Metabolite changes in mouse bone marrow-derived macrophages after 18 h with live E. coli

Bone marrow-derived macrophages from wild-type mice were given live, 13C-labelled E. coli at 50 bacteria per cell and compared after 18 hours with unexposed macrophages. The bacteria were a thymidine-requiring strain, so they cannot grow freely in the culture. Phagocytosed bacteria are broken down in phagolysosomes, and their components can feed host metabolism.

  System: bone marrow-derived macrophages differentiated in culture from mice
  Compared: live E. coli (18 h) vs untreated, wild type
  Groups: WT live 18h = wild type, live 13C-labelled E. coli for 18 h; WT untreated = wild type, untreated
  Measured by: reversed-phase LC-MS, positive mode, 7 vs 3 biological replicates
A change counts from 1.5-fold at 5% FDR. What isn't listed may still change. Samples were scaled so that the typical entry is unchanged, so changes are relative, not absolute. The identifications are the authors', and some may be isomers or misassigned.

Of 58 compounds compared, 6 were higher and 13 lower in “WT live 18h” than in “WT untreated”.

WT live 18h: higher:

| name | factor |
| --- | --- |
| Putrescine | 7x |
| Citrulline | 4.8x |
| Allantoic acid | 3.8x |
| Ornithine | 3.3x |
| Picolinic acid | 2.9x |

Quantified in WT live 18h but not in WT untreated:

| compound | replicates detected |
| --- | --- |
| Cadaverine | 7/7 |

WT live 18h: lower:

| compound | factor |
| --- | --- |
| Spermine | 5.9x |
| CAR 3:0 | 3.3x |
| NAD+ | 2.7x |
| 5-Hydroxyisouric acid | 2.7x |
| Indole-3-acetic acid | 2.6x |
| Spermidine | 2.2x |
| N-Acetylcitrulline | 2x |
| Glutamine | 2x |
| CAR 2:0 | 1.9x |
| gamma-Glutamylglutamine | 1.8x |
| gamma-Oxalocrotonic acid | 1.6x |
| Aspartic acid | 1.5x |
| 5-Oxoproline | 1.5x |

Citrulline, ornithine and putrescine rise together, which fits arginine being diverted to nitric oxide synthase and arginase in bacterially activated macrophages. Cadaverine is detected only in exposed cells; it is a lysine decarboxylation product typical of E. coli and probably comes from the bacteria. Spermine and spermidine fall.